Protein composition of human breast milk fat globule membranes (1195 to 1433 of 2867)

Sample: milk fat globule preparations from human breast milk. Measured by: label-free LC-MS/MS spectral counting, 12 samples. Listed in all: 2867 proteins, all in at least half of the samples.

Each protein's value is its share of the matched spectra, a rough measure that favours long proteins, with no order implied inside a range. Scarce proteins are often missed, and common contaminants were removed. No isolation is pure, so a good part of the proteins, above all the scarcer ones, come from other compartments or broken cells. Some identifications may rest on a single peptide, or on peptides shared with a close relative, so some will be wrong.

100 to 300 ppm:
symbol,accession
ABCE1,P61221
ABCF3,Q9NUQ8
ABHD4,Q8TB40
ACAA2,P42765
ACTR10,Q9NZ32
ACTR1B,P42025
AHCY,P23526
AIF1L,Q9BQI0
AKT1,P31749
ALAD,P13716
ALDH1L2,Q3SY69
ALDOC,P09972
ALG11,Q2TAA5
ALG12,Q9BV10
ANGPTL4,Q9BY76
AP3B1/AP3B2,O00203
APEH,P13798
APPL2,Q8NEU8
ARFIP1,P53367
ARHGAP26,Q9UNA1
ARL3,P36405
ARMT1,Q9H993
ASL,P04424
ATP11B,Q9Y2G3
ATP5F1C,P36542
ATP5MF,P56134
ATP6V1C1,P21283
BAG6,P46379
BAIAP2,Q9UQB8
BCAT2,O15382
BIN1,O00499
BPNT1,O95861
BSPRY,Q5W0U4
BST2,Q10589
C11orf52,Q96A22
C11orf54,Q9H0W9
C16orf58,RUS1_HUMAN
C18orf32,Q8TCD1
CAD,P27708
CALB2,P22676
CAMK2D,Q13557
CARHSP1,Q9Y2V2
CASP6,P55212
CBR1,P16152
CD2AP,Q9Y5K6
CD74,P04233
CDC42SE2,Q9NRR3
CDS2,O95674
CHMP3,Q9Y3E7
CLCA4,Q14CN2
CLTA,P09496
COLGALT1,Q8NBJ5
COPS2,P61201
COPS6,Q7L5N1
COPS7A,Q9UBW8
CRK,P46108
CSE1L,P55060
CSNK1G2,P78368
CSNK2A1,P68400
CTDSP1,Q9GZU7
DDB1,Q16531
DEGS1,O15121
DHRS4,Q9BTZ2
DLD,P09622
DNAJC10,Q8IXB1
DYNLL2,Q96FJ2
DYNLT1,P63172
ECHS1,P30084
EFHD1,Q9BUP0
EIF2B1,Q14232
EIF2B3,Q9NR50
EIF2B4,Q9UI10
EIF3K,Q9UBQ5
EIF4G2,P78344
EIF5,P55010
ELOVL5,Q9NYP7
EMC8,O43402
EXOC1,Q9NV70
EXOC7,Q9UPT5
F11R,Q9Y624
FAM49B,FA49B_HUMAN
FAS,P25445
FCHO2,Q0JRZ9
FH,P07954
FKBP1A,P62942
FN1,P02751
FSCN1,Q16658
G3BP2,Q9UN86
GLRX,P35754
GLRX3,O76003
GLUL,P15104
GOLGA7,Q7Z5G4
GOT1,P17174
GPHN,Q9NQX3
GPI,P06744
GSTP1,P09211
GSTT1,P30711
GUK1,Q16774
HEBP2,Q9Y5Z4
HNMT,P50135
HSD17B2,P37059
HUWE1,Q7Z6Z7
IDI1,Q13907
IPO7,O95373
ISOC1,Q96CN7
ITFG1,Q8TB96
JAK2,O60674
KCNN4,O15554
KCNQ1,P51787
KIAA2013,Q8IYS2
KRAS,P01116
KRT18,P05783
LAMP2,P13473
LASP1,Q14847
LGALS9,O00182
LHFPL2,Q6ZUX7
LIN7C,Q9NUP9
LNPK,Q9C0E8
LPIN1,Q14693
LY96,Q9Y6Y9
MAGT1,Q9H0U3
MAP2K2,P36507
MAPRE2,Q15555
MATN3,O15232
MCCC2,Q9HCC0
MGST3,O14880
MPST,P25325
MPZL1,O95297
MT-CO2,P00403
MTAP,Q13126
NACA,E9PAV3
NCALD,P61601
NDUFA13,Q9P0J0
NDUFB10,O96000
NDUFB9,Q9Y6M9
NDUFS3,O75489
NENF,Q9UMX5
NFXL1,Q6ZNB6
NUCB1,Q02818
ORMDL2,Q53FV1
OSBPL10,Q9BXB5
OXSR1,O95747
P0DOX2,P0DOX2
PA2G4,Q9UQ80
PABPC4,Q13310
PACSIN2,Q9UNF0
PARD6B,Q9BYG5
PBDC1,Q9BVG4
PEF1,Q9UBV8
PEX16,Q9Y5Y5
PFN1,P07737
PIGO,Q8TEQ8
PIP4K2A,P48426
PIP4K2B,P78356
PIP5K1A,Q99755
PITPNA,Q00169
PLSCR4,Q9NRQ2
PMM2,O15305
PNPO,Q9NVS9
PPM1A,P35813
PREP,P48147
PRKAB1,Q9Y478
PRRC1,Q96M27
PTBP3,O95758
PTGES3,Q15185
PTPN11,Q06124
PTPN6,P29350
PURA,Q00577
RAB23,Q9ULC3
RAB27B,O00194
RAB8B,Q92930
RAD23B,P54727
RNF141,Q8WVD5
RNF213,Q63HN8
RPL13A,P40429
RPL19,P84098
RPL22,P35268
RPL23A,P62750
RPL27A,P46776
RPL28,P46779
RPL32,P62910
RPL35,P42766
RPS11,P62280
RPS15,P62841
RPS26,P62854
RTN3,O95197
S100A13,Q99584
SAA1,P0DJI8
SBDS,Q9Y3A5
SCYL1,Q96KG9
SEC24D,O94855
SEC61B,P60468
SERBP1,PAIRB_HUMAN
SERPINB1,P30740
SH3GLB2,Q9NR46
SLC25A11,Q02978
SLC30A2,Q9BRI3
SLC33A1,O00400
SLC39A7,Q92504
SLC50A1,Q9BRV3
SNX2,O60749
SPART,Q8N0X7
STAMBP,O95630
STAT1,P42224
STEAP2,Q8NFT2
STEAP3,Q658P3
STOML2,Q9UJZ1
STX12,Q86Y82
STX18,Q9P2W9
SWAP70,Q9UH65
TAGLN2,P37802
TAP2,Q03519
TAPBP,O15533
TEX264,Q9Y6I9
TF,P02787
TMED1,Q13445
TMED5,Q9Y3A6
TMEM134,Q9H6X4
TMEM222,Q9H0R3
TMEM68,TMM68_HUMAN
TMX2,Q9Y320
TPD52L2,O43399
TPM1,P09493
TPM3,P06753
TTC37,TTC37_HUMAN
TTC39B,Q5VTQ0
TUFM,P49411
TXNDC12,O95881
TXNRD1,Q16881
TYK2,P29597
UBA6,A0AVT1
UBL3,O95164
UNC93B1,Q9H1C4
USP24,Q9UPU5
VDAC3,Q9Y277
VIM,P08670
VTA1,Q9NP79
XPNPEP1,Q9NQW7
ZW10,O43264